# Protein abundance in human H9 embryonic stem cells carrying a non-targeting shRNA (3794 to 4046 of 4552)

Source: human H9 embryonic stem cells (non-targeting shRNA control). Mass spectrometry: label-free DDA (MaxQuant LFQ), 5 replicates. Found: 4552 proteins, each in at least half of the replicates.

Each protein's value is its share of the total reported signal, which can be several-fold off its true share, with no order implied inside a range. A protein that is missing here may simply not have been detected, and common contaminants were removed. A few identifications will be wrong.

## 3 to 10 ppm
{"Symbol": "ABHD10", "Protein name": "Palmitoyl-protein thioesterase ABHD10, mitochondrial"}
{"Symbol": "ACP2", "Protein name": "Lysosomal acid phosphatase"}
{"Symbol": "ACT", "Protein name": "Actin-like protein"}
{"Symbol": "ACTR5", "Protein name": "Actin-related protein 5"}
{"Symbol": "AFF4", "Protein name": "AF4/FMR2 family member 4"}
{"Symbol": "AHDC1", "Protein name": "Transcription factor Gibbin"}
{"Symbol": "ANOS1", "Protein name": "Anosmin-1"}
{"Symbol": "AP3S2", "Protein name": "AP-3 complex subunit sigma-2"}
{"Symbol": "ARMCX3", "Protein name": "Armadillo repeat-containing X-linked protein 3"}
{"Symbol": "ASRGL1", "Protein name": "Isoaspartyl peptidase/L-asparaginase"}
{"Symbol": "ATPAF1", "Protein name": "ATP synthase mitochondrial F1 complex assembly factor 1"}
{"Symbol": "BAG4", "Protein name": "BAG family molecular chaperone regulator 4"}
{"Symbol": "BAZ2A", "Protein name": "Bromodomain adjacent to zinc finger domain protein 2A"}
{"Symbol": "BIRC5", "Protein name": "Baculoviral IAP repeat-containing protein 5"}
{"Symbol": "BLTP3A", "Protein name": "Bridge-like lipid transfer protein family member 3A"}
{"Symbol": "BRD8", "Protein name": "Bromodomain-containing protein 8"}
{"Symbol": "BUD13", "Protein name": "BUD13 homolog"}
{"Symbol": "C2CD5", "Protein name": "C2 domain-containing protein 5"}
{"Symbol": "CAAP1", "Protein name": "Caspase activity and apoptosis inhibitor 1"}
{"Symbol": "CD320", "Protein name": "CD320 antigen"}
{"Symbol": "CD99", "Protein name": "CD99 antigen"}
{"Symbol": "CDK6", "Protein name": "Cyclin-dependent kinase 6"}
{"Symbol": "CDYL", "Protein name": "Chromodomain Y-like protein"}
{"Symbol": "CEP85", "Protein name": "Centrosomal protein of 85 kDa"}
{"Symbol": "CHCHD1", "Protein name": "Small ribosomal subunit protein mS37"}
{"Symbol": "CIZ1", "Protein name": "Cip1-interacting zinc finger protein"}
{"Symbol": "CLPTM1", "Protein name": "Putative lipid scramblase CLPTM1"}
{"Symbol": "CNMD", "Protein name": "Leukocyte cell-derived chemotaxin 1"}
{"Symbol": "COL4A2", "Protein name": "Collagen alpha-2(IV) chain"}
{"Symbol": "COMMD8", "Protein name": "COMM domain-containing protein 8"}
{"Symbol": "CORO2A", "Protein name": "Coronin-2A"}
{"Symbol": "COX17", "Protein name": "Cytochrome c oxidase copper chaperone"}
{"Symbol": "COX7A2L", "Protein name": "Cytochrome c oxidase subunit 7A2-like, mitochondrial"}
{"Symbol": "CPPED1", "Protein name": "Serine/threonine-protein phosphatase CPPED1"}
{"Symbol": "CRYM", "Protein name": "Ketimine reductase mu-crystallin"}
{"Symbol": "CTSV", "Protein name": "Cathepsin L2"}
{"Symbol": "CWF19L2", "Protein name": "CWF19-like protein 2"}
{"Symbol": "DKFZp686O15119", "Protein name": "glutaminase"}
{"Symbol": "DMXL1", "Protein name": "DmX-like protein 1"}
{"Symbol": "DNAJC21", "Protein name": "DnaJ homolog subfamily C member 21"}
{"Symbol": "DSN1", "Protein name": "Kinetochore-associated protein DSN1 homolog"}
{"Symbol": "ECI1", "Protein name": "Enoyl-CoA delta isomerase 1, mitochondrial"}
{"Symbol": "ECT2", "Protein name": "Protein ECT2"}
{"Symbol": "EHD2", "Protein name": "EH domain-containing protein 2"}
{"Symbol": "EIF4EBP1", "Protein name": "Eukaryotic translation initiation factor 4E-binding protein 1"}
{"Symbol": "EIF4ENIF1", "Protein name": "Eukaryotic translation initiation factor 4E transporter"}
{"Symbol": "ESPL1", "Protein name": "Separin"}
{"Symbol": "FAM114A2", "Protein name": "Protein FAM114A2"}
{"Symbol": "FAM124A", "Protein name": "Protein FAM124A"}
{"Symbol": "FASTKD2", "Protein name": "FAST kinase domain-containing protein 2, mitochondrial"}
{"Symbol": "FBXL18", "Protein name": "F-box/LRR-repeat protein 18"}
{"Symbol": "FBXO7", "Protein name": "F-box only protein 7"}
{"Symbol": "FMR1", "Protein name": "Fragile X mental retardation 1"}
{"Symbol": "FTH1", "Protein name": "Ferritin heavy chain"}
{"Symbol": "FTSJ1", "Protein name": "tRNA (cytidine(32)/guanosine(34)-2'-O)-methyltransferase"}
{"Symbol": "GABARAP", "Protein name": "Gamma-aminobutyric acid receptor-associated protein"}
{"Symbol": "GATD1", "Protein name": "Glutamine amidotransferase-like class 1 domain-containing protein 1"}
{"Symbol": "GDAP1", "Protein name": "Ganglioside-induced differentiation-associated protein 1"}
{"Symbol": "GFM2", "Protein name": "Ribosome-releasing factor 2, mitochondrial"}
{"Symbol": "GGA3", "Protein name": "ADP-ribosylation factor-binding protein GGA3"}
{"Symbol": "GINS1", "Protein name": "DNA replication complex GINS protein PSF1"}
{"Symbol": "GNE", "Protein name": "Bifunctional UDP-N-acetylglucosamine 2-epimerase/N-acetylmannosamine kinase"}
{"Symbol": "GOPC", "Protein name": "Golgi-associated PDZ and coiled-coil motif-containing protein"}
{"Symbol": "GPATCH8", "Protein name": "G patch domain-containing protein 8"}
{"Symbol": "GPN3", "Protein name": "GPN-loop GTPase 3"}
{"Symbol": "GSDMD", "Protein name": "Gasdermin-D"}
{"Symbol": "GTPBP6", "Protein name": "Putative GTP-binding protein 6"}
{"Symbol": "HECTD3", "Protein name": "E3 ubiquitin-protein ligase HECTD3"}
{"Symbol": "HLA-C", "Protein name": "HLA class I histocompatibility antigen, C alpha chain"}
{"Symbol": "HMCES", "Protein name": "Abasic site processing protein HMCES"}
{"Symbol": "HSPA13", "Protein name": "Heat shock 70 kDa protein 13"}
{"Symbol": "IGSF8", "Protein name": "Immunoglobulin superfamily member 8"}
{"Symbol": "IKBKG", "Protein name": "NF-kappa-B essential modulator"}
{"Symbol": "INPP4A", "Protein name": "Inositol polyphosphate-4-phosphatase type I A"}
{"Symbol": "INTS10", "Protein name": "Integrator complex subunit 10"}
{"Symbol": "INTS11", "Protein name": "Integrator complex subunit 11"}
{"Symbol": "INTS14", "Protein name": "Integrator complex subunit 14"}
{"Symbol": "IQSEC1", "Protein name": "IQ motif and SEC7 domain-containing protein 1"}
{"Symbol": "KDM2B", "Protein name": "Lysine-specific demethylase 2B"}
{"Symbol": "KDM5B", "Protein name": "Lysine-specific demethylase 5B"}
{"Symbol": "KHDC4", "Protein name": "KH homology domain-containing protein 4"}
{"Symbol": "LACTB2", "Protein name": "Endoribonuclease LACTB2"}
{"Symbol": "LAMA5", "Protein name": "Laminin subunit alpha-5"}
{"Symbol": "LEMD2", "Protein name": "LEM domain-containing protein 2"}
{"Symbol": "LEMD3", "Protein name": "Inner nuclear membrane protein Man1"}
{"Symbol": "LYPLAL1", "Protein name": "Lysophospholipase-like protein 1"}
{"Symbol": "MACROH2A2", "Protein name": "Core histone macro-H2A.2"}
{"Symbol": "MAEA", "Protein name": "E3 ubiquitin-protein transferase MAEA"}
{"Symbol": "MAN2A1", "Protein name": "Alpha-mannosidase 2"}
{"Symbol": "MAP2K6", "Protein name": "Dual specificity mitogen-activated protein kinase kinase 6"}
{"Symbol": "MAP2K7", "Protein name": "Dual specificity mitogen-activated protein kinase kinase 7"}
{"Symbol": "MAVS", "Protein name": "Mitochondrial antiviral-signaling protein"}
{"Symbol": "MAX", "Protein name": "Protein max"}
{"Symbol": "MCM3AP", "Protein name": "Germinal-center associated nuclear protein"}
{"Symbol": "MEAF6", "Protein name": "Chromatin modification-related protein MEAF6"}
{"Symbol": "MED14", "Protein name": "Mediator of RNA polymerase II transcription subunit 14"}
{"Symbol": "MIEF1", "Protein name": "Mitochondrial ribosome and complex I assembly factor AltMIEF1"}
{"Symbol": "MIER1", "Protein name": "Mesoderm induction early response protein 1"}
{"Symbol": "MKLN1", "Protein name": "Muskelin"}
{"Symbol": "MLEC", "Protein name": "Malectin"}
{"Symbol": "MOCS3", "Protein name": "Adenylyltransferase and sulfurtransferase MOCS3"}
{"Symbol": "MON2", "Protein name": "Protein MON2 homolog"}
{"Symbol": "MORC3", "Protein name": "MORC family CW-type zinc finger protein 3"}
{"Symbol": "MRPL30", "Protein name": "Large ribosomal subunit protein uL30m"}
{"Symbol": "MRPL48", "Protein name": "Large ribosomal subunit protein mL48"}
{"Symbol": "MRPL9", "Protein name": "Large ribosomal subunit protein bL9m"}
{"Symbol": "MRPS21", "Protein name": "Small ribosomal subunit protein bS21m"}
{"Symbol": "MRRF", "Protein name": "Ribosome-recycling factor, mitochondrial"}
{"Symbol": "MSTO1", "Protein name": "Protein misato homolog 1"}
{"Symbol": "MVK", "Protein name": "Mevalonate kinase"}
{"Symbol": "MYL6B", "Protein name": "Myosin light chain 6B"}
{"Symbol": "N4BP2", "Protein name": "NEDD4-binding protein 2"}
{"Symbol": "NAA35", "Protein name": "N-alpha-acetyltransferase 35, NatC auxiliary subunit"}
{"Symbol": "NADK", "Protein name": "NAD kinase"}
{"Symbol": "NAGA", "Protein name": "Alpha-N-acetylgalactosaminidase"}
{"Symbol": "NBAS", "Protein name": "NBAS subunit of NRZ tethering complex"}
{"Symbol": "NCAPG2", "Protein name": "Condensin-2 complex subunit G2"}
{"Symbol": "NCK1", "Protein name": "SH2/SH3 adapter protein NCK1"}
{"Symbol": "NDE1", "Protein name": "Nuclear distribution protein nudE homolog 1"}
{"Symbol": "NDUFAF4", "Protein name": "NADH dehydrogenase [ubiquinone] 1 alpha subcomplex assembly factor 4"}
{"Symbol": "NDUFB1", "Protein name": "NADH dehydrogenase [ubiquinone] 1 beta subcomplex subunit 1"}
{"Symbol": "NDUFB9", "Protein name": "NADH dehydrogenase [ubiquinone] 1 beta subcomplex subunit 9"}
{"Symbol": "NFATC2IP", "Protein name": "NFATC2-interacting protein"}
{"Symbol": "NFXL1", "Protein name": "NF-X1-type zinc finger protein NFXL1"}
{"Symbol": "NKIRAS2", "Protein name": "NF-kappa-B inhibitor-interacting Ras-like protein 2"}
{"Symbol": "NOPCHAP1", "Protein name": "NOP protein chaperone 1"}
{"Symbol": "NOTCH1", "Protein name": "Neurogenic locus notch homolog protein 1"}
{"Symbol": "NQO2", "Protein name": "Ribosyldihydronicotinamide dehydrogenase [quinone]"}
{"Symbol": "NSMCE1", "Protein name": "Non-structural maintenance of chromosomes element 1 homolog"}
{"Symbol": "NSUN6", "Protein name": "tRNA (cytosine(72)-C(5))-methyltransferase NSUN6"}
{"Symbol": "NT5C2", "Protein name": "Cytosolic purine 5'-nucleotidase"}
{"Symbol": "NT5C3B", "Protein name": "7-methylguanosine phosphate-specific 5'-nucleotidase"}
{"Symbol": "NUDT2", "Protein name": "Bis(5'-nucleosyl)-tetraphosphatase [asymmetrical]"}
{"Symbol": "NUSAP1", "Protein name": "Nucleolar and spindle-associated protein 1"}
{"Symbol": "OIP5", "Protein name": "Protein Mis18-beta"}
{"Symbol": "OSBPL1A", "Protein name": "Oxysterol-binding protein-related protein 1"}
{"Symbol": "OVCA2", "Protein name": "Esterase OVCA2"}
{"Symbol": "P3H4", "Protein name": "Endoplasmic reticulum protein SC65"}
{"Symbol": "PAPSS2", "Protein name": "Bifunctional 3'-phosphoadenosine 5'-phosphosulfate synthase 2"}
{"Symbol": "PARP14", "Protein name": "Protein mono-ADP-ribosyltransferase PARP14"}
{"Symbol": "PAXIP1", "Protein name": "PAX-interacting protein 1"}
{"Symbol": "PBK", "Protein name": "Lymphokine-activated killer T-cell-originated protein kinase"}
{"Symbol": "PEX5", "Protein name": "Peroxisomal targeting signal 1 receptor"}
{"Symbol": "PGGHG", "Protein name": "Protein-glucosylgalactosylhydroxylysine glucosidase"}
{"Symbol": "PGRMC2", "Protein name": "Membrane-associated progesterone receptor component 2"}
{"Symbol": "PHF14", "Protein name": "PHD finger protein 14"}
{"Symbol": "PHKB", "Protein name": "Phosphorylase b kinase regulatory subunit beta"}
{"Symbol": "PINX1", "Protein name": "PIN2/TERF1-interacting telomerase inhibitor 1"}
{"Symbol": "PITPNA", "Protein name": "Phosphatidylinositol transfer protein alpha isoform"}
{"Symbol": "PLOD2", "Protein name": "Procollagen-lysine,2-oxoglutarate 5-dioxygenase 2"}
{"Symbol": "PLXNB2", "Protein name": "Plexin-B2"}
{"Symbol": "PMF1", "Protein name": "Polyamine-modulated factor 1"}
{"Symbol": "POGLUT3", "Protein name": "Protein O-glucosyltransferase 3"}
{"Symbol": "POLI", "Protein name": "DNA polymerase iota"}
{"Symbol": "POLRMT", "Protein name": "DNA-directed RNA polymerase, mitochondrial"}
{"Symbol": "PPIP5K2", "Protein name": "Inositol hexakisphosphate and diphosphoinositol-pentakisphosphate kinase 2"}
{"Symbol": "PPM1E", "Protein name": "Protein phosphatase 1E"}
{"Symbol": "PPP1R18", "Protein name": "Phostensin"}
{"Symbol": "PPP1R21", "Protein name": "Protein phosphatase 1 regulatory subunit 21"}
{"Symbol": "PPP2R5C", "Protein name": "Serine/threonine-protein phosphatase 2A 56 kDa regulatory subunit gamma isoform"}
{"Symbol": "PREB", "Protein name": "Guanine nucleotide-exchange factor SEC12"}
{"Symbol": "PRKCA", "Protein name": "Protein kinase C alpha type"}
{"Symbol": "PSMB8", "Protein name": "Proteasome subunit beta type-8"}
{"Symbol": "PTPN9", "Protein name": "Tyrosine-protein phosphatase non-receptor type 9"}
{"Symbol": "PTTG1", "Protein name": "Securin"}
{"Symbol": "RAB23", "Protein name": "Ras-related protein Rab-23"}
{"Symbol": "RAB3B", "Protein name": "Ras-related protein Rab-3B"}
{"Symbol": "RABEP2", "Protein name": "Rab GTPase-binding effector protein 2"}
{"Symbol": "RAF1", "Protein name": "RAF proto-oncogene serine/threonine-protein kinase"}
{"Symbol": "RAP2B", "Protein name": "Ras-related protein Rap-2b"}
{"Symbol": "RAP2C", "Protein name": "Ras-related protein Rap-2c"}
{"Symbol": "RASA1", "Protein name": "Ras GTPase-activating protein 1"}
{"Symbol": "RBM45", "Protein name": "RNA-binding protein 45"}
{"Symbol": "RCC1L", "Protein name": "RCC1-like G exchanging factor-like protein"}
{"Symbol": "RCOR1", "Protein name": "REST corepressor 1"}
{"Symbol": "REEP5", "Protein name": "Receptor expression-enhancing protein 5"}
{"Symbol": "RFC1", "Protein name": "Replication factor C subunit 1"}
{"Symbol": "RHOT1", "Protein name": "Mitochondrial Rho GTPase 1"}
{"Symbol": "RNASET2", "Protein name": "Ribonuclease T2"}
{"Symbol": "RNF113A", "Protein name": "E3 ubiquitin-protein ligase RNF113A"}
{"Symbol": "RNF7", "Protein name": "RING-box protein 2"}
{"Symbol": "RPAP2", "Protein name": "Putative RNA polymerase II subunit B1 CTD phosphatase RPAP2"}
{"Symbol": "RPP40", "Protein name": "Ribonuclease P protein subunit p40"}
{"Symbol": "RRP36", "Protein name": "Ribosomal RNA processing protein 36 homolog"}
{"Symbol": "RRP7A", "Protein name": "Ribosomal RNA-processing protein 7 homolog A"}
{"Symbol": "RWDD4", "Protein name": "RWD domain-containing protein 4"}
{"Symbol": "RYBP", "Protein name": "RING1 and YY1-binding protein"}
{"Symbol": "S100A16", "Protein name": "Protein S100-A16"}
{"Symbol": "SAP30", "Protein name": "Histone deacetylase complex subunit SAP30"}
{"Symbol": "SCAF11", "Protein name": "Protein SCAF11"}
{"Symbol": "SCRN2", "Protein name": "Secernin-2"}
{"Symbol": "SDF4", "Protein name": "45 kDa calcium-binding protein"}
{"Symbol": "SEMA4C", "Protein name": "Semaphorin-4C"}
{"Symbol": "SETD1A", "Protein name": "Histone-lysine N-methyltransferase SETD1A"}
{"Symbol": "SETMAR", "Protein name": "Histone-lysine N-methyltransferase SETMAR"}
{"Symbol": "SGPL1", "Protein name": "Sphingosine-1-phosphate lyase 1"}
{"Symbol": "SGTB", "Protein name": "Small glutamine-rich tetratricopeptide repeat-containing protein beta"}
{"Symbol": "SLC27A4", "Protein name": "Long-chain fatty acid transport protein 4"}
{"Symbol": "SLC7A6OS", "Protein name": "Probable RNA polymerase II nuclear localization protein SLC7A6OS"}
{"Symbol": "SMYD3", "Protein name": "Histone-lysine N-methyltransferase SMYD3"}
{"Symbol": "SNF8", "Protein name": "Vacuolar-sorting protein SNF8"}
{"Symbol": "SPECC1L", "Protein name": "Cytospin-A"}
{"Symbol": "SPG11", "Protein name": "Spatacsin"}
{"Symbol": "SRCAP", "Protein name": "Helicase SRCAP"}
{"Symbol": "SSR3", "Protein name": "Translocon-associated protein subunit gamma"}
{"Symbol": "STAT6", "Protein name": "Signal transducer and activator of transcription 6"}
{"Symbol": "STX12", "Protein name": "Syntaxin-12"}
{"Symbol": "STX4", "Protein name": "Syntaxin-4"}
{"Symbol": "STX8", "Protein name": "Syntaxin-8"}
{"Symbol": "SUFU", "Protein name": "Suppressor of fused homolog"}
{"Symbol": "SUGP1", "Protein name": "SURP and G-patch domain-containing protein 1"}
{"Symbol": "SUZ12", "Protein name": "Polycomb protein SUZ12"}
{"Symbol": "SV2A", "Protein name": "Synaptic vesicle glycoprotein 2A"}
{"Symbol": "SYT6", "Protein name": "Synaptotagmin-6"}
{"Symbol": "TAF7", "Protein name": "Transcription initiation factor TFIID subunit 7"}
{"Symbol": "TASOR2", "Protein name": "Protein TASOR 2"}
{"Symbol": "TBC1D24", "Protein name": "TBC1 domain family member 24"}
{"Symbol": "TBC1D5", "Protein name": "TBC1 domain family member 5"}
{"Symbol": "TEAD2/TEAD1/TEAD4/…", "Protein name": "Transcriptional enhancer factor TEF-4"}
{"Symbol": "TFE3", "Protein name": "Transcription factor E3"}
{"Symbol": "TIPIN", "Protein name": "TIMELESS-interacting protein"}
{"Symbol": "TLE5", "Protein name": "TLE family member 5"}
{"Symbol": "TM9SF4", "Protein name": "Transmembrane 9 superfamily member 4"}
{"Symbol": "TMT1A", "Protein name": "Thiol S-methyltransferase TMT1A"}
{"Symbol": "TOP3B", "Protein name": "DNA topoisomerase 3-beta-1"}
{"Symbol": "TRAPPC2L", "Protein name": "Trafficking protein particle complex subunit 2-like protein"}
{"Symbol": "TRIM21", "Protein name": "E3 ubiquitin-protein ligase TRIM21"}
{"Symbol": "TRIML2", "Protein name": "Probable E3 ubiquitin-protein ligase TRIML2"}
{"Symbol": "TRPT1", "Protein name": "tRNA 2'-phosphotransferase 1"}
{"Symbol": "TSC22D1", "Protein name": "TSC22 domain family protein 1"}
{"Symbol": "TTC9", "Protein name": "Tetratricopeptide repeat protein 9A"}
{"Symbol": "TUBGCP6", "Protein name": "Gamma-tubulin complex component 6"}
{"Symbol": "TXN2", "Protein name": "Thioredoxin, mitochondrial"}
{"Symbol": "UBP1", "Protein name": "Upstream-binding protein 1"}
{"Symbol": "UHRF2", "Protein name": "E3 ubiquitin-protein ligase UHRF2"}
{"Symbol": "URI1", "Protein name": "Unconventional prefoldin RPB5 interactor 1"}
{"Symbol": "USP13", "Protein name": "Ubiquitin carboxyl-terminal hydrolase 13"}
{"Symbol": "VPS25", "Protein name": "Vacuolar protein-sorting-associated protein 25"}
{"Symbol": "VPS26B", "Protein name": "Vacuolar protein sorting-associated protein 26B"}
{"Symbol": "VPS26C", "Protein name": "Vacuolar protein sorting-associated protein 26C"}
{"Symbol": "VSNL1", "Protein name": "Visinin-like protein 1"}
{"Symbol": "WASH6P/WASH3P/WASH2P", "Protein name": "WAS protein family homolog 6"}
{"Symbol": "WDR41", "Protein name": "WD repeat-containing protein 41"}
{"Symbol": "WEE1", "Protein name": "Wee1-like protein kinase"}
{"Symbol": "WRNIP1", "Protein name": "ATPase WRNIP1"}
{"Symbol": "ZFAND5", "Protein name": "AN1-type zinc finger protein 5"}
{"Symbol": "ZMPSTE24", "Protein name": "CAAX prenyl protease 1 homolog"}
{"Symbol": "ZNF185", "Protein name": "Zinc finger protein 185"}
{"Symbol": "ZNF451", "Protein name": "E3 SUMO-protein ligase ZNF451"}
{"Symbol": "ZNF483", "Protein name": "Zinc finger protein 483"}
{"Symbol": "ZNF93", "Protein name": "Zinc finger protein 93"}
{"Symbol": "ZNHIT3", "Protein name": "Zinc finger HIT domain-containing protein 3"}
{"Symbol": "ZYG11B", "Protein name": "Protein zyg-11 homolog B"}